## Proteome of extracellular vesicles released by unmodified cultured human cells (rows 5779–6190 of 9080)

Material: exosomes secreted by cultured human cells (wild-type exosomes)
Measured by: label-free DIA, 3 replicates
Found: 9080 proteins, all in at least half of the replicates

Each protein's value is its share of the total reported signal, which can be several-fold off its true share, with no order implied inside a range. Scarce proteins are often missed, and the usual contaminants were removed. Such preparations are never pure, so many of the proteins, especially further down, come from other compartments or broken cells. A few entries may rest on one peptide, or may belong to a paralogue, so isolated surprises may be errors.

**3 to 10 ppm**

| gene | known location |
| --- | --- |
| AASDH |  |
| AATF | nucleus and nucleolus |
| ABCA3 | endosome and multivesicular body membrane |
| ACP3 | secreted and cell membrane |
| ACYP1 |  |
| ADAP2 | cytoplasm and cell membrane |
| ADAT3 |  |
| ADCY6 | cell membrane and cell projection |
| AGBL5 | cytoplasm and cytosol |
| AIRIM | nucleus and cytoplasm |
| AK4 | mitochondrion |
| AKAP17A | nucleus |
| AKAP7 | nucleus and cytoplasm |
| AKR1C3 | cytoplasm |
| AKTIP | cytoplasm and cell membrane |
| ALG13 | endoplasmic reticulum |
| ALG5 | endoplasmic reticulum |
| ALKBH2 | nucleus and nucleolus |
| ALX4 | nucleus |
| AMOTL1 | cell junction and tight junction |
| ANKH | cell membrane |
| ANKRD12 | nucleus |
| ANKRD20A4P/ANKRD20A2P/ANKRD20A1 |  |
| ANKRD46 | membrane |
| ANKRD9 | cytoplasmic vesicle and cytoplasm |
| ANKS3 | cell projection and cilium |
| ANXA3 |  |
| APOBEC3A | nucleus and cytoplasm |
| APPBP2 | nucleus and cytoplasm |
| ARC | extracellular vesicle membrane and postsynaptic cell membrane |
| ARHGAP10 | cytoplasm and perinuclear region |
| ARL13B | cell projection and cilium membrane |
| ARNT | nucleus |
| ASAP3 | cytoplasm |
| ASF1B | nucleus and cytoplasm |
| ATG14 | cytoplasm and endoplasmic reticulum |
| ATP11B | recycling endosome membrane and early endosome |
| ATP5F1C | mitochondrion |
| ATRAID | nucleus and cell membrane |
| BAZ1B | nucleus |
| BBX | nucleus |
| BCAT2 | mitochondrion |
| BLOC1S2 | cytoplasm and cytoskeleton |
| BMP2 | secreted |
| BOLA1 | mitochondrion |
| BRD9 | nucleus |
| BRF1 | nucleus |
| BTBD10 | nucleus and cytoplasm |
| BTRC | cytoplasm and nucleus |
| C1orf50 |  |
| C8orf88 |  |
| CABLES1 | nucleus and cytoplasm |
| CABLES2 |  |
| CAMKMT | cytoplasm and nucleus |
| CASD1 | Golgi |
| CASKIN2 | cytoplasm |
| CAT | peroxisome |
| CBARP | cytoplasmic vesicle and secretory vesicle |
| CCDC106 | nucleus |
| CCDC43 |  |
| CCDC85B | nucleus and cytoplasm |
| CD99 | membrane |
| CDC26 | nucleus |
| CDH23 | cell membrane |
| CDIPT | endoplasmic reticulum and cell membrane |
| CENPL | nucleus and chromosome |
| CENPO | nucleus and chromosome |
| CEP85 | cytoplasm and cytoskeleton |
| CEP95 | cytoplasm and cytoskeleton |
| CHCHD2 | nucleus and mitochondrion |
| CHD3 | nucleus and pml body |
| CHLSN | secreted |
| CHODL | cytoplasm and membrane |
| CHRDL1 | secreted |
| CLCN7 | lysosome |
| CLMP | cell junction and tight junction |
| CLPX | mitochondrion |
| CLSPN | nucleus |
| CLUAP1 | cell projection and cilium |
| CNTFR | cell membrane |
| COL11A1 | secreted and extracellular space |
| COL19A1 | secreted and extracellular space |
| COPS9 | nucleus and cytoplasm |
| COX4I1 | mitochondrion |
| CRADD | cytoplasm and nucleus |
| CRIPT | cytoplasm and synapse |
| CTC1 | nucleus and chromosome |
| CTDSPL | nucleus |
| CTIF | cytoplasm and perinuclear region |
| CYBRD1 | cell membrane and apical cell membrane |
| DAAM2 |  |
| DACH1 | nucleus |
| DCN | secreted and extracellular space |
| DDX11L8 | nucleus and nucleolus |
| DEF6 | cytoplasm and cell membrane |
| DEPTOR | lysosome |
| DHDDS | endoplasmic reticulum |
| DKK3 | secreted |
| DOK1 | cytoplasm and nucleus |
| DPM3 | endoplasmic reticulum |
| DPP4 | secreted and cell membrane |
| DTWD2 | cytoplasm and nucleus |
| DVL3 | cytoplasm |
| DYNC1I1 | cytoplasm and chromosome |
| EAPP | cytoplasm and nucleus |
| ECI1 | mitochondrion |
| EFHD1 | mitochondrion |
| EFNA4 | cell membrane and secreted |
| EHMT2 | nucleus and chromosome |
| ELL | nucleus and cajal body |
| ELP5 | nucleus and cytoplasm |
| EME1 | nucleus and nucleolus |
| ENPP2 | secreted |
| ENTPD4 | cytoplasmic vesicle and autophagosome membrane |
| ETHE1 | cytoplasm and nucleus |
| EVC2 | cell membrane and cytoplasm |
| EVI5 | nucleus and cytoplasm |
| FAM76A |  |
| FANCL | cytoplasm and nucleus |
| FBRS |  |
| FBXL8 |  |
| FGD4 | cytoplasm and cytoskeleton |
| FIGN | nucleus and cytoplasm |
| FMC1 | mitochondrion |
| FPGS | mitochondrion and cytoplasm |
| FSBP | nucleus |
| FZR1 | nucleus and cytoplasm |
| GAMT |  |
| GAREM1 |  |
| GCDH | mitochondrion |
| GEN1 | nucleus |
| GFRA1 | cell membrane and Golgi |
| GJA3 | cell membrane and cell junction |
| GJC1 | cell membrane and cell junction |
| GLB1L2 | secreted |
| GLDC | mitochondrion |
| GM2A | lysosome |
| GNB5 | membrane |
| GNG4 | cell membrane |
| GOT2 | mitochondrion and cell membrane |
| GPSM2 | cytoplasm and cell cortex |
| GRIP1 | cytoplasmic vesicle and perikaryon |
| GRIP2 | cytoplasm and membrane |
| GRK3 | postsynapse and presynapse |
| GTF2H3 | nucleus |
| GTPBP2 |  |
| HAPSTR1 | nucleus and cytoplasm |
| HJURP | nucleus and nucleolus |
| HMGB2 | nucleus and chromosome |
| HMGN1 | nucleus and cytoplasm |
| HOOK2 | cytoplasm and cytoskeleton |
| HS1BP3 |  |
| HS3ST1 | Golgi |
| HSCB | cytoplasm and mitochondrion |
| HSD17B11 | endoplasmic reticulum and lipid droplet |
| HYCC2 | cytoplasm and cytosol |
| ICE1 | nucleus and cajal body |
| IFI30 | secreted and lysosome |
| IFITM1 | cell membrane and lysosome |
| IFT80 | cytoplasm and cytoskeleton |
| IMP4 | nucleus and nucleolus |
| INCENP | nucleus and chromosome |
| INPP5E | cytoplasm and cytoskeleton |
| INTS15 | nucleus and chromosome |
| IRAK2 |  |
| IRS2 | cytoplasm and cytosol |
| ITGB1BP1 | nucleus and cytoplasm |
| IVD | mitochondrion |
| JAG1 | membrane and cell membrane |
| KAT6A | nucleus and nucleolus |
| KCT2 | membrane |
| KCTD20 | cytoplasm |
| KDM1B | nucleus and chromosome |
| KIF21B | cytoplasm and cytoskeleton |
| KIFC1 | nucleus and cytoplasm |
| KLHL14 | cytoplasm and cytosol |
| KLHL17 | postsynaptic density and synapse |
| KMT2A | nucleus |
| KMT2B | nucleus |
| LACTB2 | mitochondrion |
| LGMN | lysosome |
| LIPE | cell membrane and membrane |
| LONP1 | mitochondrion |
| LOX | secreted and extracellular space |
| LRRC8E | cell membrane and endoplasmic reticulum |
| MAD2L2 | nucleus and cytoplasm |
| MADD | cell membrane and cytoplasm |
| MAN2B1 | lysosome |
| MAP2K5 |  |
| MAP3K3 |  |
| MAPK13 |  |
| MEF2D | nucleus |
| MEX3A | cytoplasm and nucleus |
| MFAP3 | cell membrane |
| MFAP3L | cell membrane and nucleus |
| MINDY1 |  |
| MKS1 | cytoplasm and cytoskeleton |
| MLEC | endoplasmic reticulum |
| MLLT11 | nucleus and cytoplasm |
| MMP12 | secreted and extracellular space |
| MND1 | nucleus |
| MOB3A |  |
| MPP7 | membrane and lateral cell membrane |
| MRPL15 | mitochondrion |
| MRPL39 | mitochondrion |
| MRPL45 | mitochondrion |
| MRPS26 | mitochondrion |
| MTCH2 | mitochondrion |
| MTHFD2 | mitochondrion |
| MTMR10 |  |
| MTURN | cytoplasm |
| MYADM | membrane |
| MYL1/MYL3 |  |
| NBR1 | cytoplasm and cytoplasmic vesicle |
| NDUFA5 | mitochondrion |
| NDUFB4 | mitochondrion |
| NDUFS7 | mitochondrion |
| NELFE | nucleus and chromosome |
| NFATC1 | cytoplasm and nucleus |
| NFATC2IP | nucleus and cytoplasm |
| NFYB | nucleus |
| NIN | cytoplasm and cytoskeleton |
| NINJ1 | cell membrane and synaptic cell membrane |
| NOPCHAP1 | nucleus |
| NPTXR | membrane |
| NR2F6 | nucleus |
| NRBP2 | cytoplasm |
| NRXN3 | presynaptic cell membrane |
| NUDT4 | cytoplasm |
| NUFIP2 | nucleus and cytoplasm |
| NUS1 | endoplasmic reticulum |
| OLFML2B | secreted |
| OPTN | cytoplasm and perinuclear region |
| ORMDL3/ORMDL1 | endoplasmic reticulum |
| PALM2AKAP2 | apical cell membrane |
| PANX1 | cell membrane and endoplasmic reticulum |
| PAPOLG | nucleus |
| PCBP4 | cytoplasm |
| PCDH1 | cell junction and cell membrane |
| PCF11 | nucleus |
| PCGF3 | nucleus and nucleoplasm |
| PCGF5 | nucleus and nucleoplasm |
| PCTP | cytoplasm |
| PDAP1 |  |
| PHF3 |  |
| PHF8 | nucleus and nucleolus |
| PHLDB2 | cytoplasm and cell cortex |
| PI15 | secreted |
| PIAS1 | nucleus and pml body |
| PIAS4 | nucleus and pml body |
| PKDCC | secreted and Golgi |
| PLCB4 | cell membrane |
| PLXND1 | cell membrane and cell projection |
| PMM1 | cytoplasm |
| PMS1 | nucleus |
| POLR2M | nucleus |
| POLR3G | nucleus and cytoplasm |
| POT1 | nucleus and chromosome |
| POU2F1 | nucleus |
| PPM1H | nucleus and cytoplasm |
| PPP3CB | cytoplasm |
| PRDM10 | nucleus |
| PRELID3B |  |
| PRKAB2 |  |
| PRTG | membrane |
| PSEN1 | endoplasmic reticulum and Golgi |
| PSIP1 | nucleus |
| PSMB10 | cytoplasm and nucleus |
| PSMG4 |  |
| PTRH2 | mitochondrion |
| PTX4 | secreted |
| PUDP |  |
| PUM2 | cytoplasm and cytoplasmic granule |
| PXYLP1 | Golgi |
| PYCR2 | cytoplasm and mitochondrion |
| PYROXD1 | nucleus and cytoplasm |
| RAB39A | cell membrane and cytoplasmic vesicle |
| RBM18 |  |
| RBM19 | nucleus and nucleolus |
| RBMS1 | nucleus |
| RBP3 | secreted and extracellular space |
| RC3H1 | cytoplasm and p-body |
| REEP4 | endoplasmic reticulum |
| RELB | nucleus and cytoplasm |
| RGS10 | cytoplasm and cytosol |
| RGS19 | membrane |
| RHBDF1 | endoplasmic reticulum and Golgi |
| RHOT1 | mitochondrion |
| RIDA | cytoplasm and nucleus |
| RIT1 | cell membrane |
| RLF | nucleus |
| RMI1 | nucleus |
| RMI2 | nucleus |
| RPP14 | nucleus and nucleolus |
| RRP15 |  |
| RSPRY1 | secreted |
| RTL10 | mitochondrion |
| RUBCN | late endosome and lysosome |
| RUNDC3A |  |
| SAPCD2 | cytoplasm and nucleus |
| SART1 | nucleus |
| SCAMP5 | cell membrane and Golgi |
| SCCPDH |  |
| SDAD1 | nucleus and nucleolus |
| SEC14L2 | cytoplasm and nucleus |
| SECISBP2L |  |
| SELENOH |  |
| SEMA3F | secreted |
| SENP1 | nucleus and cytoplasm |
| SEPTIN10 | cytoplasm and cytoskeleton |
| SERPINB1 | secreted and cytoplasm |
| SERPINI1 | secreted and cytoplasmic vesicle |
| SETMAR | nucleus and chromosome |
| SGCE | cell membrane and sarcolemma |
| SH3D19 | cytoplasm and nucleus |
| SIDT2 | lysosome and cell membrane |
| SIL1 | endoplasmic reticulum |
| SIPA1L3 | apical cell membrane |
| SLC16A9 | cell membrane |
| SLC20A2 | cell membrane and apical cell membrane |
| SLC22A5 | cell membrane and apical cell membrane |
| SLC2A10 | endomembrane system and cytoplasm |
| SLC4A11 | cell membrane and basolateral cell membrane |
| SLU7 | nucleus and cytoplasm |
| SMC6 | nucleus and chromosome |
| SMTN | cytoplasm and cytoskeleton |
| SMURF2 | nucleus and cytoplasm |
| SMYD4 | nucleus and cytoplasm |
| SNTB1 | cell membrane and sarcolemma |
| SOCS7 | cytoplasm and nucleus |
| SPA17 | membrane |
| SPATA13 | cytoplasm and cell projection |
| SPEN | nucleus |
| SPIN2A/SPIN2B | nucleus |
| SPRYD3 |  |
| ST8SIA2 | Golgi and secreted |
| STARD7 | mitochondrion |
| STK35 | nucleus and nucleolus |
| STRCP1/STRC | secreted |
| STX18 | endoplasmic reticulum and Golgi |
| SULT1A3/SULT1A4 | cytoplasm |
| TAF7 | nucleus |
| TBC1D22B |  |
| TBRG4 | mitochondrion |
| TEDC2 | cell projection and cilium |
| TEN1 | nucleus and chromosome |
| TENT4B | nucleus and nucleolus |
| TESK2 | nucleus |
| TEX2 | endoplasmic reticulum and nucleus |
| TEX264 | endoplasmic reticulum and cytoplasmic vesicle |
| TIMP2 | secreted |
| TLK1 | nucleus |
| TMC6 | endoplasmic reticulum and Golgi |
| TMEM184C | membrane |
| TMEM222 | membrane and cell projection |
| TMEM67 | cell membrane and endoplasmic reticulum |
| TMEM87B | Golgi |
| TMOD1 | cytoplasm and cytoskeleton |
| TMX2 | endoplasmic reticulum and mitochondrion |
| TNFSF9 | membrane |
| TOMM40 | mitochondrion |
| TOP3A | mitochondrion |
| TRA2A | nucleus |
| TRAF4 | cytoplasm and nucleus |
| TRIM27 | nucleus and cytoplasm |
| TRIM56 | cytoplasm |
| TRIM68 | cytoplasm and perinuclear region |
| TRIT1 | mitochondrion and cytoplasm |
| TSPYL2 | nucleus and cytoplasm |
| TTC8 | cytoplasm and cytoskeleton |
| TTPAL |  |
| TYW3 |  |
| UBB/UBC | cytoplasm and nucleus |
| UBQLN1 | cytoplasm and nucleus |
| UBTD2 | cytoplasm |
| UIMC1 | nucleus |
| ULBP1 | cell membrane and endoplasmic reticulum |
| UPF3B | nucleus and cytoplasm |
| UQCC2 | mitochondrion |
| USP18 | cytoplasm and nucleus |
| UTP15 | nucleus and nucleolus |
| UTP6 | nucleus and nucleolus |
| VEGFA | cytoplasm and nucleus |
| VIPR1 | cell membrane |
| VMA22 | endosome and lysosome |
| VPS54 | Golgi and membrane |
| WDR55 | nucleus and nucleolus |
| WIPF1 | cytoplasmic vesicle and cytoplasm |
| WNT3 | secreted and extracellular space |
| XIAP | cytoplasm and nucleus |
| YARS2 | mitochondrion |
| YDJC |  |
| ZBTB39 | nucleus |
| ZDHHC21 | Golgi and cell membrane |
| ZKSCAN4 | nucleus |
| ZNF148 | nucleus |
| ZNF224 | nucleus |
| ZNF24 | nucleus |
| ZNF268 | nucleus and cytoplasm |
| ZNF274 | cytoplasm and nucleus |
| ZNF280C | nucleus |
| ZNF324 | nucleus |
| ZNF346 | nucleus and nucleolus |
| ZNF358 | nucleus |
| ZNF516 | nucleus |
| ZNF564 | nucleus |
| ZNF607 | nucleus |
| ZNF639 | nucleus |
| ZNF644 | nucleus |
| ZNF77 | nucleus |
| ZRANB1 | cytoplasm and nucleus |
| ZSCAN21 | nucleus |